# Ndufs1 – NADH-ubiquinone oxidoreductase 75 kDa subunit, mitochondrial, Mus musculus (entries 1 to 285 of 571)

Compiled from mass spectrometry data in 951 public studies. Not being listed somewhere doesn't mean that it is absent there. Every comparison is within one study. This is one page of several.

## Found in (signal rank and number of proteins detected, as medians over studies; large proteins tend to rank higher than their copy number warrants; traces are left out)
- heart infarct border zone — no. 38 of 2900 (1 study)
- gastric epithelial cells — no. 47 of 4400 (1 study)
- left ventricle — no. 49 of 4700 (6 studies, 23 to 98)
- right atrium — no. 62 of 5500 (2 studies, 49 to 76)
- left atrium — no. 65 of 5300 (2 studies, 48 to 82)
- right ventricle — no. 62 of 4800 (4 studies, 31 to 99)
- kidney tubules — no. 72 of 6100 (2 studies, 66 to 77)
- heart left ventricle — no. 48 of 2500 (8 studies, middle half 43 to 54)
- Purkinje cells — no. 53 of 2600 (1 study)
- olfactory bulb — no. 63 of 3600 (3 studies, 42 to 160)
- diaphragm — no. 86 of 6100 (1 study)
- colon epithelium (Mus musculus with Citrobacter rodentium) — no. 90 of 6300 (1 study)
- heart — no. 66 of 3300 (40 studies, middle half 41 to 94)
- skeletal muscle fibers — no. 47 of 1500 (3 studies, 38 to 81)
- prefrontal cortex — no. 96 of 5600 (4 studies, 70 to 160)
- cardiomyocytes — no. 52 of 1600 (4 studies, 22 to 61)
- thalamus — no. 100 of 5200 (2 studies, 80 to 120)
- muscle — no. 88 of 3500 (3 studies, 65 to 100)
- brown adipose tissue — no. 94 of 3800 (12 studies, middle half 50 to 130)
- ventral tegmental area — no. 93 of 3200 (1 study)
- muscle-tendon junction — no. 96 of 3400 (1 study)
- kidney — no. 120 of 4800 (28 studies, middle half 74 to 180)
- cortical cultures (Mus musculus with Human alphaherpesvirus 1) — no. 110 of 4100 (1 study)
- colon epithelial cells — no. 120 of 4700 (5 studies, 91 to 1100)
- cortical cultures — no. 110 of 4200 (1 study)
- extensor digitorum longus muscle — no. 100 of 3400 (2 studies, 65 to 140)
- adipose tissue — no. 150 of 6500 (1 study)
- submandibular gland — no. 130 of 3900 (1 study)
- hippocampus — no. 140 of 4100 (49 studies, middle half 120 to 190)
- striatum — no. 160 of 4700 (11 studies, middle half 120 to 230)
- triceps brachii muscle — no. 110 of 2000 (1 study)
- brain — no. 160 of 4400 (45 studies, middle half 120 to 220)
- mixed forebrain culture — no. 140 of 3300 (1 study)
- cerebral cortex — no. 160 of 4400 (16 studies, middle half 110 to 250)
- small intestine epithelium — no. 160 of 4200 (2 studies, 140 to 180)
- alveolar type 2 cells — no. 150 of 3700 (1 study)
- kidney (Mus musculus with Mouse kidney parvovirus) — no. 120 of 2100 (1 study)
- astrocytes — no. 210 of 6800 (2 studies)
- skeletal muscle — no. 150 of 3200 (17 studies, middle half 91 to 180)
- dentate gyrus — no. 160 of 3800 (2 studies, 59 to 260)
- spinal cord stem cell cultures — no. 190 of 4900 (1 study)
- cortex — no. 140 of 2500 (5 studies, 110 to 280)
- tibialis anterior muscle — no. 120 of 1900 (4 studies, 72 to 160)
- cardiac outflow tract — no. 220 of 6200 (1 study)
- neural retina — no. 220 of 6200 (2 studies, 130 to 320)
- N9 microglia — no. 230 of 6300 (1 study)
- soleus muscle — no. 160 of 2700 (9 studies, middle half 90 to 180)
- corpus callosum — no. 210 of 5100 (2 studies, 120 to 300)
- medial forebrain bundle — no. 120 of 1500 (1 study)
- proximal colon — no. 230 of 5900 (1 study)
- sperm — no. 200 of 4200 (3 studies, 96 to 480)
- caudate putamen — no. 120 of 1500 (1 study)
- nucleus accumbens — no. 130 of 1700 (4 studies, 110 to 1100)
- hepatoma cells — no. 290 of 8600 (1 study)
- flexor digitorum brevis muscle — no. 130 of 1700 (1 study)
- stomach — no. 280 of 7700 (3 studies, 280 to 650)
- ventral mesencephalon — no. 120 of 1500 (1 study)
- intestinal epithelial cells — no. 280 of 7300 (1 study)
- medial prefrontal cortex — no. 160 of 2400 (1 study)
- lacrimal gland — no. 130 of 1500 (1 study)
- distal colon — no. 260 of 6000 (1 study)
- frontal cortex — no. 220 of 4200 (3 studies, 170 to 280)
- gastrocnemius muscle — no. 160 of 2300 (8 studies, middle half 120 to 180)
- hypothalamus — no. 220 of 3900 (9 studies, middle half 170 to 280)
- spinal cord — no. 200 of 3300 (6 studies, 110 to 280)
- fetal liver HSPCs — no. 220 of 3800 (1 study)
- MH22a cells — no. 280 of 6300 (1 study)
- cerebellum — no. 220 of 3600 (11 studies, middle half 130 to 270)
- subcutaneous adipose tissue — no. 290 of 6200 (2 studies, 160 to 420)
- cortical astrocytes — no. 230 of 3900 (2 studies, 180 to 290)
- pancreatic islets — no. 280 of 5500 (7 studies, 84 to 540)
- cerebral microvessels — no. 190 of 2300 (1 study)
- quadriceps muscle — no. 220 of 3100 (3 studies, 99 to 240)
- mini-oocytes — no. 300 of 6000 (1 study)
- NSC-34 cells — no. 310 of 6300 (1 study)
- spinal cord neural stem cells — no. 290 of 5400 (1 study)
- thymus — no. 350 of 7800 (3 studies, 330 to 730)
- cortico-hippocampal neurons — no. 250 of 3800 (1 study)
- hippocampal CA pyramidal cell layer — no. 250 of 3800 (1 study)
- colon enterocytes — no. 160 of 1500 (1 study)
- motor cortex — no. 190 of 2100 (1 study)
- hepatocytes — no. 250 of 3600 (6 studies, 71 to 850)
- intestinal organoids — no. 280 of 4600 (3 studies, 260 to 280)
- cortical neurons (Mus musculus with West Nile virus) — no. 290 of 4800 (1 study)
- dorsal root ganglion — no. 370 of 7900 (3 studies, 140 to 450)
- gonadal adipose tissue — no. 340 of 6400 (1 study)
- visceral adipose tissue — no. 340 of 6300 (2 studies, 160 to 510)
- γδT17 cells — no. 340 of 6100 (1 study)
- type II pneumocytes — no. 170 of 1600 (1 study)
- aortic root — no. 210 of 2400 (1 study)
- hippocampal slice culture — no. 180 of 1800 (1 study)
- brain endothelial cells — no. 270 of 3700 (6 studies, 150 to 580)
- cecum — no. 290 of 4200 (1 study)
- subcutaneous white adipose tissue — no. 340 of 6100 (3 studies, 200 to 510)
- pancreatic beta cells — no. 230 of 2700 (2 studies, 35 to 430)
- kidney cortex — no. 180 of 1700 (2 studies, 110 to 260)
- thoracic aorta — no. 290 of 4400 (2 studies, 140 to 440)
- brainstem — no. 260 of 3300 (1 study)
- sublingual gland — no. 280 of 3900 (1 study)
- retina — no. 250 of 3000 (16 studies, middle half 110 to 410)
- forebrain — no. 320 of 4700 (2 studies, 120 to 520)
- lymph node fibroblastic reticular cells — no. 250 of 2800 (1 study)
- rectus femoris muscle — no. 240 of 2700 (1 study)
- back skin dermis — no. 200 of 1900 (1 study)
- glomeruli — no. 470 of 9700 (1 study)
- spleen B cells — no. 360 of 5900 (2 studies, 360 to 370)
- activated CD4+ T cells — no. 330 of 4600 (2 studies, 270 to 380)
- LLC cells — no. 360 of 5500 (1 study)
- liver — no. 330 of 4400 (98 studies, middle half 230 to 440)
- fibroblasts — no. 390 of 6400 (2 studies, 240 to 550)
- Y1 cells — no. 290 of 3400 (1 study)
- glomerulus — no. 320 of 4200 (5 studies, 100 to 1100)
- forebrain excitatory neurons — no. 340 of 4700 (1 study)
- kidney glomerulus — no. 480 of 8800 (1 study)
- large intestine — no. 430 of 7300 (1 study)
- colon absorptive progenitor cells — no. 210 of 1600 (1 study)
- cultured hippocampal neurons — no. 340 of 4400 (1 study)
- B cells — no. 400 of 6000 (3 studies, 230 to 850)
- ear dermis — no. 230 of 2000 (1 study)
- pancreas — no. 360 of 4800 (4 studies, 230 to 670)
- B16 cells — no. 390 of 5600 (1 study)
- naive CD4+ T cells — no. 310 of 3500 (4 studies, 260 to 690)
- colon — no. 310 of 3400 (11 studies, middle half 280 to 430)
- mesangial cells — no. 310 of 3500 (1 study)
- testis — no. 370 of 4800 (10 studies, middle half 260 to 500)
- circle of Willis — no. 340 of 4000 (1 study)
- preCFU-E bone marrow progenitors — no. 370 of 4400 (1 study)
- primary hepatocytes — no. 390 of 4900 (2 studies, 190 to 590)
- pulmonary artery smooth muscle cells — no. 260 of 2200 (1 study)
- osteoclasts — no. 330 of 3400 (1 study)
- jejunum — no. 380 of 4500 (4 studies, 100 to 890)
- dentate gyrus granule cell layer — no. 340 of 3700 (1 study)
- lymph node T cells — no. 470 of 7000 (1 study)
- lung tumor — no. 410 of 5000 (2 studies, 310 to 500)
- cortical neurons — no. 400 of 4900 (9 studies, middle half 320 to 690)
- MIN6 cells — no. 430 of 5600 (2 studies, 210 to 660)
- T cells — no. 410 of 5100 (4 studies, 250 to 1200)
- colon (Mus musculus with Citrobacter rodentium) — no. 400 of 4700 (1 study)
- hippocampal neurons — no. 500 of 7300 (2 studies, 420 to 580)
- cone photoreceptors — no. 200 of 1100 (1 study)
- back skin — no. 360 of 3600 (1 study)
- epididymal white adipose tissue — no. 410 of 4800 (5 studies, 270 to 810)
- glomerular endothelial cells — no. 380 of 4000 (1 study)
- spermatogonia — no. 460 of 5900 (2 studies, 460 to 470)
- embryo head — no. 520 of 7400 (1 study)
- round spermatids — no. 480 of 6100 (2 studies, 320 to 640)
- somites — no. 530 of 7500 (1 study)
- lung fibroblasts — no. 510 of 7100 (1 study)
- colon crypt stem cells — no. 240 of 1600 (1 study)
- aortic arch — no. 260 of 1700 (3 studies, 170 to 620)
- C2C12 myotubes — no. 380 of 3700 (4 studies, 190 to 1200)
- ovary — no. 520 of 6900 (2 studies, 340 to 690)
- B16-F10 cells — no. 540 of 7400 (1 study)
- blood progenitor cells — no. 570 of 8300 (1 study)
- muscle satellite cells — no. 320 of 2700 (1 study)
- bone marrow inflammatory monocytes — no. 520 of 6700 (1 study)
- activated B cells — no. 570 of 7800 (2 studies, 450 to 680)
- anterior presomitic mesoderm — no. 560 of 7500 (1 study)
- dorsal root ganglion macrophages — no. 280 of 1900 (1 study)
- NCU10K cells — no. 390 of 3600 (1 study)
- liver endothelial cells — no. 420 of 4100 (1 study)
- pelvis — no. 520 of 6100 (1 study)
- dendritic cells — no. 160 of 560 (1 study)
- preMegE bone marrow progenitors — no. 440 of 4200 (1 study)
- Th17 cells — no. 460 of 4600 (2 studies, 190 to 720)
- colon secretory progenitor cells — no. 230 of 1100 (1 study)
- inhibitory forebrain neurons — no. 420 of 3800 (1 study)
- KP-1 cells — no. 410 of 3600 (1 study)
- small intestine — no. 490 of 5200 (3 studies, 260 to 660)
- heart endothelial cells — no. 200 of 820 (1 study)
- microglia — no. 510 of 5600 (10 studies, middle half 460 to 640)
- spermatocytes — no. 580 of 7000 (1 study)
- suprachiasmatic nucleus — no. 270 of 1500 (1 study)
- podocytes — no. 520 of 5500 (2 studies, 340 to 690)
- EpH4 cells — no. 300 of 1800 (1 study)
- gonadal white adipocytes — no. 620 of 7600 (1 study)
- forepaw — no. 420 of 3500 (1 study)
- primary neurons — no. 510 of 5000 (2 studies, 250 to 760)
- CD4+ T cells — no. 570 of 6100 (9 studies, middle half 510 to 1000)
- sciatic nerve — no. 590 of 6400 (5 studies, 290 to 930)
- bone marrow pro/pre-B cells — no. 480 of 4200 (1 study)
- preosteoclasts — no. 560 of 5600 (1 study)
- posterior presomitic mesoderm — no. 640 of 7400 (1 study)
- aorta — no. 400 of 2800 (6 studies, 260 to 610)
- splenic red pulp macrophages — no. 600 of 6400 (1 study)
- liver sinusoidal endothelial cells — no. 610 of 6500 (1 study)
- forearm bone — no. 610 of 6400 (1 study)
- blood basophils — no. 470 of 3700 (1 study)
- pancreatic epithelial cells — no. 570 of 5400 (1 study)
- tendon — no. 420 of 3000 (2 studies, 240 to 610)
- spleen — no. 660 of 7000 (10 studies, middle half 480 to 870)
- RAW264.7 cells — no. 550 of 4900 (5 studies, 400 to 1700)
- cortical thymic epithelial cells — no. 430 of 2900 (1 study)
- primary myoblasts — no. 560 of 5000 (2 studies, 260 to 870)
- late 1-cell embryo — no. 600 of 5200 (2 studies, 580 to 620)
- femur — no. 650 of 6200 (1 study)
- cytotoxic T cells — no. 670 of 6600 (5 studies, 610 to 1000)
- neocortex — no. 600 of 5100 (1 study)
- skin fibroblasts — no. 620 of 5400 (1 study)
- late 2-cell embryo — no. 620 of 5200 (2 studies, 620 to 630)
- alveolar macrophages — no. 550 of 4000 (1 study)
- LM3 cells — no. 660 of 5800 (1 study)
- ML-1 cells — no. 720 of 7000 (1 study)
- C2C12 cells — no. 680 of 6100 (2 studies, 390 to 960)
- gonadal white adipose tissue — no. 280 of 1000 (1 study)
- neuroblastoma tumor — no. 790 of 8200 (2 studies, 510 to 1100)
- calvaria — no. 590 of 4600 (1 study)
- J774A.1 cells — no. 670 of 5900 (1 study)
- embryo — no. 640 of 5400 (2 studies)
- neural stem cells — no. 520 of 3600 (4 studies, 72 to 1000)
- naive CD8+ T cells — no. 610 of 4700 (2 studies)
- cochlea — no. 320 of 1300 (1 study)
- peritoneal mast cells — no. 620 of 4700 (1 study)
- hematopoietic progenitor cells — no. 740 of 6600 (1 study)
- hematopoietic stem cells — no. 360 of 1500 (3 studies, 190 to 370)
- peritoneal macrophages — no. 760 of 6800 (1 study)
- IMG microglial cells — no. 810 of 7700 (2 studies, 780 to 840)
- muscle stem cells — no. 700 of 5900 (2 studies, 470 to 930)
- lineage-negative bone marrow cells — no. 600 of 4000 (1 study)
- head — no. 720 of 5800 (1 study)
- gastruloids — no. 680 of 5000 (1 study)
- MII oocytes — no. 690 of 5200 (3 studies, 560 to 720)
- liver-recruited macrophages — no. 650 of 4600 (1 study)
- Th2 cells — no. 820 of 7200 (2 studies, 760 to 870)
- Ba/F3 cells — no. 680 of 4900 (3 studies, 600 to 750)
- peritoneal exudate cells — no. 670 of 4700 (1 study)
- trachea — no. 350 of 1300 (1 study)
- intestinal smooth muscle — no. 300 of 960 (1 study)
- embryonic heart ventricle — no. 220 of 500 (1 study)
- tail tendon — no. 480 of 2300 (1 study)
- spleen T cells — no. 570 of 3300 (1 study)
- KPK cells — no. 600 of 3700 (1 study)
- induced regulatory T cells — no. 620 of 3800 (1 study)
- cortical GFP-negative cells — no. 640 of 3900 (2 studies, 590 to 690)
- mIMCD-3 cells — no. 730 of 5100 (2 studies, 630 to 840)
- bone marrow-derived dendritic cells (Mus musculus with Murine coronavirus) — no. 520 of 2600 (1 study)
- ileum — no. 410 of 1600 (3 studies, 360 to 480)
- bone marrow — no. 690 of 4400 (4 studies, 290 to 1000)
- colon tuft cells — no. 300 of 830 (1 study)
- bone marrow monocytes — no. 670 of 4100 (1 study)
- lung — no. 780 of 5400 (20 studies, middle half 490 to 1100)
- CD8+ T cells — no. 860 of 6500 (15 studies, middle half 600 to 1100)
- embryonic cerebral cortex — no. 840 of 6200 (2 studies, 590 to 1100)
- Neuro-2a cells — no. 780 of 5200 (4 studies, 480 to 1200)
- cecal submucosal edema — no. 490 of 2100 (1 study)
- blastocyst — no. 700 of 4200 (5 studies, 600 to 840)
- hippocampal graft (Homo sapiens with Mus musculus) — no. 960 of 7600 (1 study)
- natural killer cells — no. 740 of 4600 (2 studies, 360 to 1100)
- paw skin — no. 920 of 6900 (2 studies, 780 to 1100)
- AML cells — no. 840 of 5600 (1 study)
- MEF cells — no. 810 of 5100 (1 study)
- marginal zone B cells — no. 790 of 4900 (1 study)
- immortalized macrophages — no. 660 of 3400 (2 studies, 550 to 780)
- T-cell blasts — no. 730 of 4100 (1 study)
- splenic marginal zone B cells — no. 800 of 4900 (1 study)
- Hoxb8-FL cells — no. 590 of 2600 (1 study)
- intestine — no. 900 of 6000 (4 studies, 330 to 1600)
- embryonic stem cells — no. 820 of 5000 (25 studies, middle half 620 to 940)
- small mesenteric artery — no. 380 of 1100 (1 study)
- CLU177 cells — no. 750 of 4100 (1 study)
- BV-2 cells — no. 910 of 6000 (5 studies, 510 to 2200)
- germinal vesicle oocytes — no. 720 of 3800 (2 studies, 390 to 1000)
- spinal cord macrophages — no. 1100 of 8400 (1 study)
- macrophages — no. 870 of 5500 (2 studies, 740 to 1000)
- tenocytes — no. 920 of 6200 (1 study)
- MutuDC cells — no. 950 of 6400 (1 study)
- retinal progenitor cells — no. 810 of 4700 (1 study)
- abscess interface (Mus musculus with Staphylococcus aureus) — no. 560 of 2200 (1 study)
- embryonic fibroblasts — no. 840 of 5000 (25 studies, middle half 760 to 1100)
- skeletal muscle endothelial cells — no. 340 of 810 (1 study)
- CGR8 cells — no. 920 of 6000 (1 study)
- pancreatic cancer organoids — no. 860 of 5100 (1 study)
- full-grown oocytes — no. 680 of 3200 (2 studies, 520 to 840)
- iKras PDAC cells — no. 880 of 5100 (1 study)
- Paneth cells — no. 830 of 4600 (1 study)
- oocytes — no. 560 of 2000 (7 studies, 170 to 1300)
- ileum (Mus musculus with Schistosoma mansoni) — no. 410 of 1100 (1 study)
- pancreatic cancer cells — no. 1100 of 7100 (1 study)
- pericytes — no. 900 of 5000 (1 study)
- Paneth cells (Mus musculus with Salmonella enterica) — no. 860 of 4600 (1 study)
- hepatocellular carcinoma tumor — no. 430 of 1100 (1 study)
- calvarial osteoblasts — no. 900 of 4800 (1 study)
- kidney medullary cells — no. 860 of 4200 (1 study)
- 1-cell embryo — no. 670 of 2500 (1 study)
- pre-B cells — no. 740 of 3000 (2 studies, 610 to 870)